Title: Sus scrofa XP_003355965.1 (flavin reductase (NADPH))

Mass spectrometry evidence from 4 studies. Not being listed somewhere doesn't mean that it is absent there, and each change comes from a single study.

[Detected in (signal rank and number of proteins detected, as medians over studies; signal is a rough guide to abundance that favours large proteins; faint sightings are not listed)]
maxillary alveolar bone  rank 200 of 430 (1 study)
mandibular alveolar bone  rank 200 of 400 (1 study)
heart  rank 420 of 1300 (2 studies, 380 to 460)
triceps brachii muscle  rank 450 of 950 (1 study)
skeletal muscle  rank 640 of 1800 (2 studies, 600 to 680)
muscle satellite cells  rank 940 of 2700 (1 study)
skeletal muscle (upper arm)  rank 870 of 1600 (1 study)
skeletal muscle (thigh)  rank 1100 of 1700 (1 study)

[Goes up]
differentiated vs proliferating, DMD, in satellite cells isolated from skeletal muscle of 3-day-old pigs and expanded in culture: 1.8-fold (n=4)